At3g09580 ((thale cress) hypothetical protein) in Arabidopsis thaliana

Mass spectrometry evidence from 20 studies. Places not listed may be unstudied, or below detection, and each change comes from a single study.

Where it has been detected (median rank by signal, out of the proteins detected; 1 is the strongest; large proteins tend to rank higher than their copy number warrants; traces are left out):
• rosette [rank 1600 of 4600 (2 studies, 1200 to 1900)]
• shoot [rank 1600 of 4800 (4 studies, 600 to 1900)]
• leaf [rank 1500 of 3100 (5 studies, 1100 to 2700)]
• leaf epidermis [rank 1700 of 3700 (1 study)]
• seedling [rank 2100 of 4800 (6 studies, 1700 to 3200)]
• whole plant [rank 2200 of 4600 (3 studies, 1900 to 4100)]

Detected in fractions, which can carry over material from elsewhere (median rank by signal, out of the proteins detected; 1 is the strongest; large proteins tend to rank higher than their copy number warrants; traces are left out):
• shoot, thylakoids [rank 580 of 2600 (1 study)]

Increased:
• carbon starvation vs control with carbon [Arabidopsis thaliana Col-0 plants]: 1.7× (n=4)

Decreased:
• gun1-101 clpc1 double mutant (20 days) vs wild type (11 days) [seedlings of Arabidopsis thaliana Col-0]: 4.4× (n=3)
• proUBQ10::sfGFP-MfnG (OMY-producing) vs wild type [shoots of 14-day-old Arabidopsis thaliana seedlings grown on MS Gelzan plates]: 1.7× (n=3)
• nitrogen starvation vs control with nitrogen [Arabidopsis thaliana Col-0 plants]: 2.7× (n=4)
• nitrogen starvation vs control with nitrogen, in atg5 knockout [Arabidopsis thaliana plants]: 1.8× (n=4)